**ccmA (Cytochrome c biogenesis ATP-binding export protein CcmA) in Pseudomonas aeruginosa**

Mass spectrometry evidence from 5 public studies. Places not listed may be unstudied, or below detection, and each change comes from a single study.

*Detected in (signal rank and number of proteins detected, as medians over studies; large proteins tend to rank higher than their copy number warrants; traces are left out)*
cultured cells | rank 1900 of 3300 (5 studies, 1300 to 2300)
cultured cells (Pseudomonas aeruginosa with Pseudomonas phage phiKZ) | rank 1900 of 3300 (1 study)

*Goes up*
Pseudomonas aeruginosa clinical isolate LESB58 grown in cation-adjusted Mueller-Hinton broth; carbenicillin (4 h) vs untreated 4 h control: 1.7x (n=4)